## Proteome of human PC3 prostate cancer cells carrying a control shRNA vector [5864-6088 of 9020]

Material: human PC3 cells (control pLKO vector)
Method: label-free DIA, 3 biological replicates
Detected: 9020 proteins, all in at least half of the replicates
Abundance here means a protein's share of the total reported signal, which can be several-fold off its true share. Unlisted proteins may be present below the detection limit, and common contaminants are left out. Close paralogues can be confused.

| symbol | name | amount (ppm) | found in |
| --- | --- | --- | --- |
| TBC1D10A | TBC1 domain family member 10A | 10 | 3/3 |
| AFF4 | AF4/FMR2 family member 4 | 10 | 3/3 |
| ANKRD13D | Ankyrin repeat domain-containing protein 13D | 10 | 3/3 |
| ZWINT | Outer kinetochore KNL1 complex subunit ZWINT | 10 | 3/3 |
| BRPF1 | Peregrin | 10 | 3/3 |
| L3MBTL3 | Lethal(3)malignant brain tumor-like protein 3 | 10 | 3/3 |
| CHMP4C | Charged multivesicular body protein 4c | 10 | 3/3 |
| UBE2T | Ubiquitin-conjugating enzyme E2 T | 10 | 3/3 |
| ATF7IP | Activating transcription factor 7-interacting protein 1 | 10 | 3/3 |
| BNIP2 | BCL2/adenovirus E1B 19 kDa protein-interacting protein 2 | 10 | 3/3 |
| ZCCHC24 | Zinc finger CCHC domain-containing protein 24 | 10 | 3/3 |
| C6orf89 | Bombesin receptor-activated protein C6orf89 | 10 | 3/3 |
| PALM3 | Paralemmin-3 | 10 | 3/3 |
| SNX21 | Sorting nexin-21 | 10 | 3/3 |
| MORC2 | ATPase MORC2 | 10 | 3/3 |
| NBEA | Neurobeachin | 10 | 3/3 |
| GTPBP8 | GTP-binding protein 8 | 10 | 3/3 |
| NSD3 | Histone-lysine N-methyltransferase NSD3 | 10 | 3/3 |
| TDG | G/T mismatch-specific thymine DNA glycosylase | 10 | 3/3 |
| OAS2 | 2'-5'-oligoadenylate synthase 2 | 10 | 3/3 |
| RAD51C | DNA repair protein RAD51 homolog 3 | 10 | 3/3 |
| SCAI | Protein SCAI | 10 | 3/3 |
| CYLD | Ubiquitin carboxyl-terminal hydrolase CYLD | 10 | 3/3 |
| CTIF | CBP80/20-dependent translation initiation factor | 10 | 3/3 |
| SZRD1 | SUZ RNA-binding domain-containing | 10 | 3/3 |
| SFXN4 | Sideroflexin-4 | 10 | 3/3 |
| SAMD8 | Sphingomyelin synthase-related protein 1 | 10 | 3/3 |
| GBP1 | Guanylate-binding protein 1 | 10 | 3/3 |
| STK32C | Serine/threonine-protein kinase 32C | 10 | 3/3 |
| LYSMD1 | LysM and putative peptidoglycan-binding domain-containing protein 1 | 10 | 3/3 |
| ADAM8 | Disintegrin and metalloproteinase domain-containing protein 8 | 10 | 3/3 |
| HERC5 | E3 ISG15--protein ligase HERC5 | 10 | 3/3 |
| TTI2 | TELO2-interacting protein 2 | 10 | 3/3 |
| CPA4 | Carboxypeptidase A4 | 10 | 3/3 |
| YBEY | Endoribonuclease YbeY | 10 | 3/3 |
| TFPT | TCF3 fusion partner | 10 | 3/3 |
| DSC2 | Desmocollin-2 | 10 | 3/3 |
| MAPK13 | Mitogen-activated protein kinase 13 | 10 | 3/3 |
| UGGT2 | UDP-glucose:glycoprotein glucosyltransferase 2 | 10 | 3/3 |
| RAD9A | Cell cycle checkpoint control protein RAD9A | 10 | 3/3 |
| POP4 | Ribonuclease P protein subunit p29 | 10 | 3/3 |
| FOXO3 | Forkhead box protein O3 | 10 | 3/3 |
| CCDC32 | Coiled-coil domain-containing protein 32 | 10 | 3/3 |
| TCF25 | Ribosome quality control complex subunit TCF25 | 10 | 3/3 |
| ARHGAP31 | Rho GTPase-activating protein 31 | 10 | 3/3 |
| RIT1 | GTP-binding protein Rit1 | 10 | 3/3 |
| IRF2BP2 | Interferon regulatory factor 2-binding protein 2 | 10 | 3/3 |
| CNOT8 | CCR4-NOT transcription complex subunit 8 | 10 | 3/3 |
| COMMD1 | COMM domain-containing protein 1 | 10 | 3/3 |
| ARG2 | Arginase-2, mitochondrial | 10 | 3/3 |
| DNAJC16 | DnaJ homolog subfamily C member 16 | 10 | 3/3 |
| TAPT1 | Transmembrane anterior posterior transformation protein 1 homolog | 10 | 3/3 |
| NAGLU | Alpha-N-acetylglucosaminidase | 10 | 3/3 |
| NKAPD1 | Uncharacterized protein NKAPD1 | 10 | 3/3 |
| ARB2A | Cotranscriptional regulator ARB2A | 10 | 3/3 |
| SPA17 | Sperm surface protein Sp17 | 10 | 3/3 |
| ARID5B | AT-rich interactive domain-containing protein 5B | 10 | 3/3 |
| RRN3 | RNA polymerase I-specific transcription initiation factor RRN3 | 10 | 3/3 |
| SLC4A11 | Solute carrier family 4 member 11 | 10 | 3/3 |
| GPAM | Glycerol-3-phosphate acyltransferase 1, mitochondrial | 10 | 3/3 |
| LENG1 | Leukocyte receptor cluster member 1 | 10 | 3/3 |
| RTN4IP1 | NAD(P)H oxidoreductase RTN4IP1, mitochondrial | 10 | 3/3 |
| NBEAL2 | Neurobeachin-like protein 2 | 10 | 3/3 |
| PHACTR4 | Phosphatase and actin regulator 4 | 10 | 3/3 |
| CRAT | Carnitine O-acetyltransferase | 10 | 3/3 |
| SENP1 | Sentrin-specific protease 1 | 10 | 3/3 |
| TNC | Tenascin | 10 | 3/3 |
| OSBP2 | Oxysterol-binding protein 2 | 10 | 3/3 |
| PARD6B | Partitioning defective 6 homolog beta | 10 | 3/3 |
| RBM33 | RNA-binding protein 33 | 10 | 3/3 |
| PDE4DIP | Myomegalin | 10 | 3/3 |
| NEK1 | Serine/threonine-protein kinase Nek1 | 10 | 3/3 |
| SLC27A2 | Long-chain fatty acid transport protein 2 | 10 | 3/3 |
| OTUD5 | OTU domain-containing protein 5 | 10 | 3/3 |
| SIX4 | Homeobox protein SIX4 | 10 | 3/3 |
| MIB2 | E3 ubiquitin-protein ligase MIB2 | 10 | 3/3 |
| PAAT | ATPase PAAT | 10 | 3/3 |
| CHCHD5 | Coiled-coil-helix-coiled-coil-helix domain-containing protein 5 | 10 | 3/3 |
| CLK2 | Dual specificity protein kinase CLK2 | 10 | 3/3 |
| AIFM2 | Ferroptosis suppressor protein 1 | 10 | 3/3 |
| LYRM2 | LYR motif-containing protein 2 | 10 | 3/3 |
| CNRIP1 | CB1 cannabinoid receptor-interacting protein 1 | 10 | 3/3 |
| CASKIN2 | Caskin-2 | 10 | 3/3 |
| NFRKB | Nuclear factor related to kappa-B-binding protein | 10 | 3/3 |
| SDR39U1 | Epimerase family protein SDR39U1 | 10 | 3/3 |
| DOCK9 | Dedicator of cytokinesis protein 9 | 10 | 3/3 |
| MUL1 | Mitochondrial ubiquitin ligase activator of NFKB 1 | 9.9 | 3/3 |
| USP12 | Ubiquitin carboxyl-terminal hydrolase 12 | 9.9 | 3/3 |
| ATXN1 | Ataxin-1 | 9.9 | 3/3 |
| PIGQ | Phosphatidylinositol N-acetylglucosaminyltransferase subunit Q | 9.9 | 3/3 |
| NEXN | Nexilin | 9.9 | 3/3 |
| NCOA7 | Nuclear receptor coactivator 7 | 9.9 | 3/3 |
| STOM | Stomatin | 9.9 | 3/3 |
| WDR81 | WD repeat-containing protein 81 | 9.9 | 3/3 |
| SARDH | Sarcosine dehydrogenase, mitochondrial | 9.9 | 3/3 |
| GALNT11 | Polypeptide N-acetylgalactosaminyltransferase 11 | 9.9 | 3/3 |
| TRIM16 | Tripartite motif-containing protein 16 | 9.9 | 3/3 |
| ANKRD46 | Ankyrin repeat domain-containing protein 46 | 9.9 | 3/3 |
| SRFBP1 | Serum response factor-binding protein 1 | 9.9 | 3/3 |
| ZNF106 | Zinc finger protein 106 | 9.9 | 3/3 |
| NAF1 | H/ACA ribonucleoprotein complex non-core subunit NAF1 | 9.9 | 3/3 |
| KMT2C | Histone-lysine N-methyltransferase 2C | 9.9 | 3/3 |
| CCDC71 | Coiled-coil domain-containing protein 71 | 9.9 | 2/3 |
| MED9 | Mediator of RNA polymerase II transcription subunit 9 | 9.9 | 3/3 |
| NAT9 | Alpha/beta-tubulin-N-acetyltransferase 9 | 9.9 | 3/3 |
| CWF19L2 | CWF19-like protein 2 | 9.9 | 3/3 |
| PNPLA8 | Calcium-independent phospholipase A2-gamma | 9.9 | 3/3 |
| SNX14 | Sorting nexin-14 | 9.9 | 3/3 |
| CEP43 | Centrosomal protein 43 | 9.8 | 3/3 |
| PLCD3 | 1-phosphatidylinositol 4,5-bisphosphate phosphodiesterase delta-3 | 9.8 | 3/3 |
| CGN | Cingulin | 9.8 | 3/3 |
| SMC1B | Structural maintenance of chromosomes protein 1B | 9.8 | 3/3 |
| MYLK | Myosin light chain kinase, smooth muscle | 9.8 | 3/3 |
| HAUS3 | HAUS augmin-like complex subunit 3 | 9.8 | 3/3 |
| NIPA1 | Magnesium transporter NIPA1 | 9.8 | 3/3 |
| CNTNAP3 | Contactin-associated protein-like 3 | 9.8 | 3/3 |
| MRPS14 | Small ribosomal subunit protein uS14m | 9.8 | 3/3 |
| DCUN1D4 | DCN1-like protein 4 | 9.8 | 3/3 |
| PARL | Presenilin-associated rhomboid-like protein, mitochondrial | 9.8 | 3/3 |
| GFER | FAD-linked sulfhydryl oxidase ALR | 9.8 | 3/3 |
| TECPR1 | Tectonin beta-propeller repeat-containing protein 1 | 9.8 | 3/3 |
| CUEDC1 | CUE domain-containing protein 1 | 9.8 | 3/3 |
| CIC | Protein capicua homolog | 9.8 | 3/3 |
| AFAP1L1 | Actin filament-associated protein 1-like 1 | 9.8 | 3/3 |
| SMPD1 | Sphingomyelin phosphodiesterase | 9.8 | 3/3 |
| PTCD2 | Pentatricopeptide repeat-containing protein 2, mitochondrial | 9.8 | 3/3 |
| SNRK | SNF-related serine/threonine-protein kinase | 9.8 | 3/3 |
| COQ8B | Atypical kinase COQ8B, mitochondrial | 9.8 | 3/3 |
| WARS2 | Tryptophan--tRNA ligase, mitochondrial | 9.8 | 3/3 |
| EHMT1 | Histone-lysine N-methyltransferase EHMT1 | 9.8 | 3/3 |
| ZMYM1 | Zinc finger MYM-type protein 1 | 9.8 | 3/3 |
| MTHFR | Methylenetetrahydrofolate reductase (NADPH) | 9.7 | 3/3 |
| TSR3 | 18S rRNA aminocarboxypropyltransferase | 9.7 | 3/3 |
| CIAO2B | Cytosolic iron-sulfur assembly component 2B | 9.7 | 3/3 |
| CES2 | Cocaine esterase | 9.7 | 3/3 |
| CCDC9B | Coiled-coil domain-containing protein 9B | 9.7 | 3/3 |
| POLR3K | DNA-directed RNA polymerase III subunit RPC10 | 9.7 | 3/3 |
| SNTA1 | Alpha-1-syntrophin | 9.7 | 3/3 |
| LOXL4 | Lysyl oxidase homolog 4 | 9.7 | 3/3 |
| NTAN1 | Protein N-terminal asparagine amidohydrolase | 9.7 | 3/3 |
| TGFB1 | Transforming growth factor beta-1 proprotein | 9.7 | 3/3 |
| MAP3K2 | Mitogen-activated protein kinase kinase kinase 2 | 9.7 | 3/3 |
| NSMCE3 | Non-structural maintenance of chromosomes element 3 homolog | 9.7 | 3/3 |
| RBM4B | RNA-binding protein 4B | 9.7 | 3/3 |
| TDRP | Testis development-related protein | 9.7 | 3/3 |
| SLC30A6 | Zinc transporter 6 | 9.7 | 3/3 |
| NTHL1 | Endonuclease III-like protein 1 | 9.7 | 3/3 |
| NEURL4 | Neuralized-like protein 4 | 9.7 | 3/3 |
| TFE3 | Transcription factor E3 | 9.7 | 3/3 |
| APOL2 | Apolipoprotein L2 | 9.7 | 3/3 |
| CUL9 | Cullin-9 | 9.7 | 3/3 |
| SMG7 | Nonsense-mediated mRNA decay factor SMG7 | 9.7 | 3/3 |
| SLC25A21 | Mitochondrial 2-oxodicarboxylate carrier | 9.6 | 3/3 |
| WBP4 | WW domain-binding protein 4 | 9.6 | 3/3 |
| SMPDL3B | Acid sphingomyelinase-like phosphodiesterase 3b | 9.6 | 3/3 |
| GPR180 | Integral membrane protein GPR180 | 9.6 | 3/3 |
| KDM6A | Lysine-specific demethylase 6A | 9.6 | 3/3 |
| RBFA | Putative ribosome-binding factor A, mitochondrial | 9.6 | 3/3 |
| ZDHHC6 | Palmitoyltransferase ZDHHC6 | 9.6 | 3/3 |
| IFT81 | Intraflagellar transport protein 81 homolog | 9.6 | 3/3 |
| SLC25A36 | Solute carrier family 25 member 36 | 9.6 | 3/3 |
| AKR1B10 | Aldo-keto reductase family 1 member B10 | 9.6 | 3/3 |
| BORCS7 | BLOC-1-related complex subunit 7 | 9.6 | 3/3 |
| PHF8 | Histone lysine demethylase PHF8 | 9.6 | 3/3 |
| RUNX1 | Runt-related transcription factor 1 | 9.6 | 3/3 |
| SNX13 | Sorting nexin-13 | 9.6 | 3/3 |
| LARP1B | La-related protein 1B | 9.6 | 3/3 |
| BLTP2 | Bridge-like lipid transfer protein family member 2 | 9.6 | 3/3 |
| BORCS8 | BLOC-1-related complex subunit 8 | 9.6 | 3/3 |
| TMEM63A | Mechanosensitive cation channel TMEM63A | 9.6 | 3/3 |
| DCP2 | m7GpppN-mRNA hydrolase | 9.6 | 3/3 |
| JAG1 | Protein jagged-1 | 9.6 | 3/3 |
| TRIM58 | E3 ubiquitin-protein ligase TRIM58 | 9.5 | 3/3 |
| STX3 | Syntaxin-3 | 9.5 | 3/3 |
| ABRAXAS1 | BRCA1-A complex subunit Abraxas 1 | 9.5 | 3/3 |
| ZNF384 | Zinc finger protein 384 | 9.5 | 3/3 |
| USP3 | Ubiquitin carboxyl-terminal hydrolase 3 | 9.5 | 3/3 |
| PMS1 | PMS1 protein homolog 1 | 9.5 | 3/3 |
| IFITM3 | Interferon-induced transmembrane protein 3 | 9.5 | 3/3 |
| MBP | Myelin basic protein | 9.5 | 3/3 |
| C6orf47 | Uncharacterized protein C6orf47 | 9.5 | 3/3 |
| TMEM160 | Transmembrane protein 160 | 9.5 | 3/3 |
| MAP1A | Microtubule-associated protein 1A | 9.5 | 3/3 |
| BTD | Biotinidase | 9.5 | 3/3 |
| BTBD9 | BTB/POZ domain-containing protein 9 | 9.5 | 3/3 |
| ERI1 | 3'-5' exoribonuclease 1 | 9.5 | 3/3 |
| UNC13B | Protein unc-13 homolog B | 9.5 | 3/3 |
| MED19 | Mediator of RNA polymerase II transcription subunit 19 | 9.5 | 3/3 |
| MTX3 | Metaxin-3 | 9.5 | 3/3 |
| ANAPC2 | Anaphase-promoting complex subunit 2 | 9.5 | 3/3 |
| FHIP1B | FHF complex subunit HOOK-interacting protein 1B | 9.5 | 3/3 |
| ZCCHC9 | Zinc finger CCHC domain-containing protein 9 | 9.5 | 3/3 |
| C1orf198 | Uncharacterized protein C1orf198 | 9.5 | 3/3 |
| C4A | Complement C4-A | 9.5 | 2/3 |
| GOLGA1 | Golgin subfamily A member 1 | 9.5 | 3/3 |
| AUH | Methylglutaconyl-CoA hydratase, mitochondrial | 9.5 | 3/3 |
| MON1B | Vacuolar fusion protein MON1 homolog B | 9.5 | 3/3 |
| PATZ1 | POZ-, AT hook-, and zinc finger-containing protein 1 | 9.4 | 3/3 |
| NCOA4 | Nuclear receptor coactivator 4 | 9.4 | 3/3 |
| PPM1L | Protein phosphatase 1L | 9.4 | 3/3 |
| MRM2 | rRNA methyltransferase 2, mitochondrial | 9.4 | 3/3 |
| PPP3CC | Serine/threonine-protein phosphatase 2B catalytic subunit gamma isoform | 9.4 | 3/3 |
| RLF | Zinc finger protein Rlf | 9.4 | 3/3 |
| PLEKHB2 | Pleckstrin homology domain-containing family B member 2 | 9.4 | 3/3 |
| SNUPN | Snurportin-1 | 9.4 | 3/3 |
| ANGEL2 | Protein angel homolog 2 | 9.4 | 3/3 |
| TRAF3IP1 | TRAF3-interacting protein 1 | 9.4 | 3/3 |
| CAMSAP1 | Calmodulin-regulated spectrin-associated protein 1 | 9.4 | 3/3 |
| AURKA | Aurora kinase A | 9.4 | 3/3 |
| STXBP4 | Syntaxin-binding protein 4 | 9.4 | 3/3 |
| TEP1 | Telomerase protein component 1 | 9.4 | 3/3 |
| ACAD10 | Acyl-CoA dehydrogenase family member 10 | 9.4 | 3/3 |
| ZC3HAV1L | Zinc finger CCCH-type antiviral protein 1-like | 9.4 | 3/3 |
| RIPK4 | Receptor-interacting serine/threonine-protein kinase 4 | 9.3 | 3/3 |
| MTFR1 | Mitochondrial fission regulator 1 | 9.3 | 3/3 |
| CHPT1 | Cholinephosphotransferase 1 | 9.3 | 3/3 |
| DGKH | Diacylglycerol kinase eta | 9.3 | 3/3 |
| GRPR | Gastrin-releasing peptide receptor | 9.3 | 3/3 |
| MTMR9 | Myotubularin-related protein 9 | 9.3 | 3/3 |
| NR3C1 | Glucocorticoid receptor | 9.3 | 3/3 |
| PPTC7 | Protein phosphatase PTC7 homolog | 9.3 | 3/3 |
| ACOT2 | Acyl-coenzyme A thioesterase 2, mitochondrial | 9.3 | 3/3 |
| CHPF2 | Chondroitin sulfate glucuronyltransferase | 9.3 | 3/3 |
| SLC5A6 | Sodium-dependent multivitamin transporter | 9.3 | 3/3 |
| POLR3C | DNA-directed RNA polymerase III subunit RPC3 | 9.3 | 3/3 |